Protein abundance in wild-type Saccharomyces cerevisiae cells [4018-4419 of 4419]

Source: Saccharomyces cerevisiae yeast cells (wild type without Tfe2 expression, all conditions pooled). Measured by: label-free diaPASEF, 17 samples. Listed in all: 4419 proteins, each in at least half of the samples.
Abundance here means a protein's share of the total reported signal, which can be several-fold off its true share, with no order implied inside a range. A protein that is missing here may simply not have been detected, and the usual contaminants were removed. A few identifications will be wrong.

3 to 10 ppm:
symbol,description
ACM1,APC/C-CDH1 modulator 1
ADF1,Antisense of depressing factor protein 1
AFI1,ARF3-interacting protein 1
AFT1,Iron-regulated transcriptional activator AFT1
AHC1,Protein AHC1
AI5_ALPHA,Intron-encoded DNA endonuclease aI5 alpha
AIM33,Uncharacterized oxidoreductase AIM33
ALF1,Tubulin-specific chaperone B
ALK2,Serine/threonine-protein kinase Haspin homolog ALK2
AME1,Inner kinetochore subunit AME1
AMN1,Antagonist of mitotic exit network protein 1
APC1,Anaphase-promoting complex subunit 1
APC2,Anaphase-promoting complex subunit 2
APC4,Anaphase-promoting complex subunit 4
APN2,DNA-(apurinic or apyrimidinic site) endonuclease 2
ARE1,Sterol O-acyltransferase 1
ARG81,Arginine metabolism regulation protein II
ASA1,ASTRA-associated protein 1
ASE1,Anaphase spindle elongation protein
ASF2,Anti-silencing protein 2
ATG11,Autophagy-related protein 11
ATG17,Autophagy-related protein 17
ATG9,Autophagy-related protein 9
AVO2,Target of rapamycin complex 2 subunit AVO2
AVT3,Vacuolar amino acid transporter 3
BAP3,Valine amino-acid permease
BBP1,Spindle pole component BBP1
BET5,Trafficking protein particle complex subunit BET5
BIO4,Dethiobiotin synthetase
BLI1,Biogenesis of lysosome-related organelles complex 1 subunit BLI1
BNR1,BNI1-related protein 1
BNS1,Protein BNS1
BOL3,BolA-like protein 3
BOR1,Boron transporter 1
BPH1,Beige protein homolog 1
BSD2,Metal homeostatis protein BSD2
BST1,GPI inositol-deacylase
BUD27,Bud site selection protein 27
BUD5,Bud site selection protein 5
BUD8,Bud site selection protein 8
BUG1,Binder of USO1 and GRH1 protein 1
CAD1,AP-1-like transcription factor YAP2
CAX4,Dolichyldiphosphatase
CBS2,Cytochrome B translational activator CBS2
CDC7,Cell division control protein 7
CHA4,Activatory protein CHA4
CIN1,Chromosome instability protein 1
CIN2,Tubulin-specific chaperone C
CLF1,Pre-mRNA-splicing factor CLF1
CLN2,G1/S-specific cyclin CLN2
CNN1,Inner kinetochore subunit CNN1
COA4,Cytochrome oxidase assembly factor 4
COG2,Conserved oligomeric Golgi complex subunit 2
COS7,Protein COS7
COX12,"Cytochrome c oxidase subunit 12, mitochondrial"
CSE2,Mediator of RNA polymerase II transcription subunit 9
CSG2,Mannosyl phosphorylinositol ceramide synthase regulatory protein CSG2
CSS3,Secreted protein CSS3
CTF3,Inner kinetochore subunit CTF3
CUE2,Endonuclease CUE2
CUP2,Transcriptional activator protein CUP2
CWC21,Pre-mRNA-splicing factor CWC21
CWC23,Pre-mRNA-splicing factor CWC23
CWC24,Pre-mRNA-splicing factor CWC24
DAT1,Oligo(A)/oligo(T)-binding protein
DDC1,DNA damage checkpoint protein 1
DIG2,Down-regulator of invasive growth 2
DSC3,DSC E3 ubiquitin ligase complex subunit 3
DSE1,Protein DSE1
DSE3,Protein DSE3
DXO1,Decapping and exoribonuclease protein 1
EAT1,Ethanol acetyltransferase 1
ECM15,UPF0045 protein ECM15
ECM9,Protein ECM9
EFM2,Protein-lysine N-methyltransferase EFM2
EGT2,Protein EGT2
ENA2/ENA5,Sodium/potassium exporting P-type ATPase 2
ERD2,ER lumen protein-retaining receptor
ESC8,Protein ESC8
ESL1,EST/SMG-like protein 1
ESP1,Separin
FCY2,Purine-cytosine permease FCY2
FDO1,Protein FDO1
FIG4,Polyphosphoinositide phosphatase
FLX1,Mitochondrial FAD carrier protein FLX1
FPS1,Glycerol uptake/efflux facilitator protein
FUB1,Silencing boundary-establishment protein FUB1
FUN26,Nucleoside transporter FUN26
GAL83,SNF1 protein kinase subunit beta-3
GDT1,Divalent cation/proton antiporter GDT1
GEP5,"Genetic interactor of prohibitin 5, mitochondrial"
GLD1,Golgi/endosome-localized DSC protein 1
GLG1,Glycogenin-1
GLN3,Nitrogen regulatory protein GLN3
GMC1,Putative multicopper oxidase GMC1
GMH1,Protein GMH1
GPI1,Phosphatidylinositol N-acetylglucosaminyltransferase subunit GPI1
GPX1,Glutathione peroxidase-like peroxiredoxin 1
HAP1,Heme-responsive zinc finger transcription factor HAP1
HAP4,Transcriptional activator HAP4
HMI1,"ATP-dependent DNA helicase HMI1, mitochondrial"
HMRA1,Silenced mating-type protein A1
HO,Homothallic switching endonuclease
HOL1,Protein HOL1
HOR7,Protein HOR7
HOT1,High-osmolarity-induced transcription protein 1
HST1,NAD-dependent protein deacetylase HST1
HUA2,Protein HUA2
IES5,Ino eighty subunit 5
ILM1,Protein ILM1
IMA1,"Oligo-1,6-glucosidase IMA1"
IMP2',Sugar utilization regulatory protein IMP2
INO2,Protein INO2
INO4,Protein INO4
IPI1,Pre-rRNA-processing protein IPI1
IPT1,Inositolphosphotransferase 1
IRC15,Increased recombination centers protein 15
IRC25,Proteasome chaperone 3
IRC8,Uncharacterized protein IRC8
IRS4,Increased rDNA silencing protein 4
JHD2,Histone demethylase JHD2
KAR9,Karyogamy protein KAR9
KCH1,Low affinity K(+) transporter 1
KEX2,Kexin
KHA1,K(+)/H(+) antiporter 1
KTD1,Protein-toxin resistance protein KTD1
LAC1,Ceramide synthase LAC1
LAS1,Protein LAS1
LAS21,GPI ethanolamine phosphate transferase 2
LDB16,Protein LDB16
LDB17,Protein LDB17
LDB7,Chromatin structure-remodeling complex protein RSC14
LIN1,Protein LIN1
LPP1,Lipid phosphate phosphatase 1
LRE1,Laminarase-resistance protein LRE1
LSM8,LSM2-LSM8 complex subunit LSM8
LYS14,Lysine biosynthesis regulatory protein LYS14
MAL33,Maltose fermentation regulatory protein MAL33
MCH1,Probable transporter MCH1
MCM22,Inner kinetochore subunit MCM22
MCP1,Mitochondrial adapter protein MCP1
MDM1,Structural protein MDM1
MDM12,Mitochondrial distribution and morphology protein 12
MED11,Mediator of RNA polymerase II transcription subunit 11
MED2,Mediator of RNA polymerase II transcription subunit 2
MED6,Mediator of RNA polymerase II transcription subunit 6
MIP1,DNA polymerase gamma
MMS21,E3 SUMO-protein ligase MMS21
MNE1,Protein MNE1
MNN4,Mannosyltransferase regulator 4
MNT2,"Alpha-1,3-mannosyltransferase MNT2"
MON1,Vacuolar fusion protein MON1
MPA43,Protein MPA43
MPS2,Monopolar spindle protein 2
MRX4,MIOREX complex component 4
MRX6,MIOREX complex component 6
MRX8,MIOREX complex component 8
MSA2,Putative transcriptional activator MSA2
MSB4,GTPase-activating protein MSB4
MSG5,Tyrosine-protein phosphatase MSG5
MTW1,Kinetochore-associated protein MTW1
MUB1,MYND-type zinc finger protein MUB1
MUD1,U1 small nuclear ribonucleoprotein A
NAT4,N-alpha-acetyltransferase 40
NGK1,N-acetylglucosamine kinase
NHA1,Na(+)/H(+) antiporter
NNF2,Protein NNF2
NRM1,Transcription factor NRM1
NTG2,Endonuclease III homolog 2
NTO1,NuA3 HAT complex component NTO1
NUP42,Nucleoporin NUP42
OAF3,Oleate activated transcription factor 3
OCA5,Oxidant-induced cell-cycle arrest protein 5
ORC3,Origin recognition complex subunit 3
OST5,Dolichyl-diphosphooligosaccharide--protein glycosyltransferase subunit OST5
PAC1,Nuclear distribution protein PAC1
PCD1,"Peroxisomal coenzyme A diphosphatase 1, peroxisomal"
PCL8,PHO85 cyclin-8
PDC5,Pyruvate decarboxylase isozyme 2
PDE2,"3',5'-cyclic-nucleotide phosphodiesterase 2"
PDS1,Securin
PEP7,Vacuolar segregation protein PEP7
PET122,"Protein PET122, mitochondrial"
PET130,Protein PET130
PEX12,Peroxisome assembly protein 12
PEX29,Peroxisomal membrane protein PEX29
PEX7,Peroxisomal targeting signal 2 receptor
PIP2,Peroxisome proliferation transcriptional regulator
PIR3,Cell wall mannoprotein PIR3
PMS1,DNA mismatch repair protein PMS1
POP4,RNases MRP/P 32.9 kDa subunit
PPE1,Protein phosphatase methylesterase 1
PRP18,Pre-mRNA-splicing factor 18
PRP31,Pre-mRNA-processing factor 31
PTH1,Peptidyl-tRNA hydrolase
PUS2,tRNA pseudouridine(27/28) synthase
PXA1,Peroxisomal long-chain fatty acid import protein 2
QDR2,Quinidine resistance protein 2
QDR3,Quinidine resistance protein 3
RAD17,DNA damage checkpoint control protein RAD17
RAD4,DNA repair protein RAD4
RAD5,DNA repair protein RAD5
RAD54,DNA repair and recombination protein RAD54
RAD61,Protein RAD61
RAD9,DNA repair protein RAD9
RBS1,RNA-binding suppressor of PAS kinase protein 1
RIM101,pH-response transcription factor pacC/RIM101
RIM13,Calpain-like protease 1
RMI1,RecQ-mediated genome instability protein 1
RNH1,Ribonuclease H
ROG1,Putative lipase ROG1
ROM1,RHO1 GDP-GTP exchange protein 1
RPR2,Ribonuclease P protein subunit RPR2
RRG7,"Required for respiratory growth protein 7, mitochondrial"
RRM3,ATP-dependent DNA helicase RRM3
RRN9,RNA polymerase I-specific transcription initiation factor RRN9
RRT6,Regulator of rDNA transcription protein 6
RTC1,Restriction of telomere capping protein 1
RTC4,Restriction of telomere capping protein 4
RTG1,Retrograde regulation protein 1
RTR2,RNA polymerase II subunit B1 CTD phosphatase RTR2
RTS2,Zinc finger protein RTS2
SBE2,Protein SBE2
SCC2,Sister chromatid cohesion protein 2
SCD5,Protein SCD5
SEI1,Seipin
SFP1,Transcription factor SFP1
SHG1,COMPASS component SHG1
SIA1,Protein SIA1
SIC1,Protein SIC1
SLD3,DNA replication regulator SLD3
SLD7,Mitochondrial morphogenesis protein SLD7
SMF2,Manganese transporter SMF2
SNO4/HSP32,Probable glutathione-independent glyoxalase SNO4
SNT309,Pre-mRNA-splicing factor SNT309
SNU56,56 kDa U1 small nuclear ribonucleoprotein component
SNU66,66 kDa U4/U6.U5 small nuclear ribonucleoprotein component
SPC24,Kinetochore protein SPC24
SPO7,Sporulation-specific protein SPO7
SPP1,COMPASS component SPP1
SPP2,Pre-mRNA-splicing factor SPP2
SPP382,Pre-mRNA-splicing factor SPP382
SPT14,Phosphatidylinositol N-acetylglucosaminyltransferase GPI3 subunit
SPT4,Transcription elongation factor SPT4
SRL3,Protein SRL3
SSN2,Mediator of RNA polymerase II transcription subunit 13
STB5,Protein STB5
STL1,Sugar transporter STL1
STP1,Transcription factor STP1
STP4,Zinc finger protein STP4
SWC3,SWR1-complex protein 3
SWT1,Transcriptional protein SWT1
SWT21,Protein SWT21
SYN8,Syntaxin-8
SYT1,Arf guanine nucleotide exchange factor SYT1
TAD2,tRNA-specific adenosine deaminase subunit TAD2
TAF7,Transcription initiation factor TFIID subunit 7
TBS1,Uncharacterized transcriptional regulatory protein TBS1
TCA17,TRAPP-associated protein TCA17
TDP1,Tyrosyl-DNA phosphodiesterase 1
TEL1,Serine/threonine-protein kinase TEL1
TGS1,Trimethylguanosine synthase
THI12/THI5,4-amino-5-hydroxymethyl-2-methylpyrimidine phosphate synthase THI12
THI3,Thiamine metabolism regulatory protein THI3
THP1,Nuclear mRNA export protein THP1
TLG1,t-SNARE affecting a late Golgi compartment protein 1
TOF2,Topoisomerase 1-associated factor 2
TOS4,Protein TOS4
TPC1,Mitochondrial thiamine pyrophosphate carrier 1
TPO2,Polyamine transporter 2
TRE2,Putative zinc metalloprotease TRE2
TRF5,Poly(A) RNA polymerase protein 1
TRS65,Trafficking protein particle complex II-specific subunit 65
TSA2,Peroxiredoxin TSA2
TUS1,Rho1 guanine nucleotide exchange factor TUS1
UAF30,Upstream activation factor subunit UAF30
UBA3,NEDD8-activating enzyme E1 catalytic subunit
UBC12,NEDD8-conjugating enzyme UBC12
UBP11,Ubiquitin carboxyl-terminal hydrolase 11
URC2,Uracil catabolism protein 2
VAC17,vacuole-related protein 17
VPS28,Vacuolar protein sorting-associated protein 28
VPS70,Vacuolar protein sorting-associated protein 70
VPS8,Vacuolar protein sorting-associated protein 8
YCL049C,Uncharacterized protein YCL049C
YDC1,Alkaline ceramidase YDC1
YDL129W,Uncharacterized protein YDL129W
YDL177C,IMPACT family member YDL177C
YDL218W,Uncharacterized membrane protein YDL218W
YDR306C,F-box protein YDR306C
YEH2,Sterol esterase 2
YGL114W,Putative oligopeptide transporter YGL114W
YHL008C,Uncharacterized transporter YHL008C
YHR177W,Uncharacterized protein YHR177W
YIL161W,Uncharacterized protein YIL161W
YJL193W,Uncharacterized transporter YJL193W
YJL206C,Putative transcriptional regulatory protein YJL206C
YJR011C,Uncharacterized protein YJR011C
YJR039W,Uncharacterized protein YJR039W
YJR141W,Uncharacterized protein YJR141W
YKL075C,Uncharacterized protein YKL075C
YKL133C,Protein MRG3-like
YKR078W,Uncharacterized protein YKR078W
YLR001C,FAS1 domain-containing protein YLR001C
YLR152C,Uncharacterized transporter YLR152C
YLR177W,Uncharacterized protein YLR177W
YLR271W,Uncharacterized protein YLR271W
YLR281C,"Uncharacterized peptide chain release factor-like protein YLR281C, mitochondrial"
YMD8,Putative nucleotide-sugar transporter YMD8
YMR087W,Probable ADP-ribose 1''-phosphate phosphatase YML087W
YMR265C,Uncharacterized protein YMR265C
YNG2,Chromatin modification-related protein YNG2
YNL092W,Carnosine N-methyltransferase
YNL165W,Uncharacterized protein YNL165W
YNL193W,Uncharacterized protein YNL193W
YNL195C,Uncharacterized protein YNL195C
YOL036W,Uncharacterized protein YOL036W
YOL075C,Uncharacterized ABC transporter ATP-binding protein/permease YOL075C
YOR296W,Uncharacterized protein YOR296W
YPL034W,Uncharacterized protein YPL034W
YPL071C,Uncharacterized protein YPL071C
YPL108W,Uncharacterized protein YPL108W
YPR147C,Lipid droplet-associated triacylglycerol lipase
YPS3,Aspartic proteinase yapsin-3
YRR1,Zinc finger transcription factor YRR1
YTH1,mRNA 3'-end-processing protein YTH1
YTP1,Protein YTP1
ZRG8,Zinc-regulated protein 8

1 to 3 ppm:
gene,protein name
AKR2,Probable palmitoyltransferase AKR2
APJ1,J domain-containing protein APJ1
AQY3,Aquaglycerol porin AQY3
ARP10,Actin-like protein ARP10
ATP14,"ATP synthase subunit H, mitochondrial"
BFA1,Mitotic check point protein BFA1
BIT61,Target of rapamycin complex 2 subunit BIT61
BUB1,Spindle assembly checkpoint serine/threonine-protein kinase BUB1
BUD31,Pre-mRNA-splicing factor BUD31
CMC4,"Cx9C motif-containing protein 4, mitochondrial"
COS111,F-box protein COS111
CTF13,Centromere DNA-binding protein complex CBF3 subunit C
CTF19,Inner kinetochore subunit CTF19
CUP9,Homeobox protein CUP9
DIA2,Protein DIA2
DPB11,DNA replication regulator DPB11
EAF5,Chromatin modification-related protein EAF5
EMC10,Endoplasmic reticulum membrane protein complex subunit 10
ESC2,Protein ESC2
EUC1,Transcription factor-like protein EUC1
FRK1,Fatty acyl-CoA synthetase and RNA processing-associated kinase 1
GIC1,GTPase-interacting component 1
HFL1,Vacuole membrane protein HFL1
IKS1,Probable serine/threonine-protein kinase IKS1
IML3,Inner kinetochore subunit IML3
IPK1,Inositol-pentakisphosphate 2-kinase
IPL1,Aurora kinase
ITT1,E3 ubiquitin-protein ligase ITT1
JJJ3,Diphthamide biosynthesis protein 4
KAR4,Karyogamy protein KAR4
KRE29,DNA repair protein KRE29
LST7,Protein LST7
MCM21,Inner kinetochore subunit MCM21
MDM35,Mitochondrial distribution and morphology protein 35
MIH1,M-phase inducer phosphatase
MTH1,Protein MTH1
PCL7,PHO85 cyclin-7
PPQ1,Serine/threonine-protein phosphatase PPQ
PPT2,Mitochondrial holo-[acyl-carrier-protein] synthase
PXA2,Peroxisomal long-chain fatty acid import protein 1
REV1,DNA repair protein REV1
ROX3,Mediator of RNA polymerase II transcription subunit 19
RRI1,COP9 signalosome complex subunit 5
RSF1,Respiration factor 1
SGS1,ATP-dependent helicase SGS1
SHR5,Ras modification protein ERF4
SKS1,Serine/threonine-protein kinase SKS1
SLD2,DNA replication regulator SLD2
SPC72,Gamma tubulin complex adapter SPC72
SPO12,Sporulation-specific protein 12
SRF1,Regulator of phospholipase D SRF1
STP2,Transcription factor STP2
TDA7,Topoisomerase I damage affected protein 7
TEM1,Protein TEM1
TTI2,TEL2-interacting protein 2
UMP1,Proteasome maturation factor UMP1
USV1,Nutrient and stress factor 1
VHR2,Transcription factor VHR2
VPS38,Vacuolar protein sorting-associated protein 38
YAP6,AP-1-like transcription factor YAP6
YBR238C,"RNA-binding protein RMD9-like, mitochondrial"
YEH1,Sterol esterase 1
YGR067C,Zinc finger protein YGR067C
YHR078W,Uncharacterized protein YHR078W
YIG1,Protein YIG1
YIL067C,Uncharacterized protein YIL067C
YKL023W,Uncharacterized protein YKL023W
YLR036C,Uncharacterized protein YLR036C
YMR155W,Uncharacterized membrane protein YMR155W
YOX1,Homeobox protein YOX1
YPL229W,Uncharacterized protein YPL229W
YPQ2,Vacuolar arginine/histidine antiporter YPQ2
YPR003C,Putative sulfate transporter YPR003C
YRM1,Zinc finger transcription factor YRM1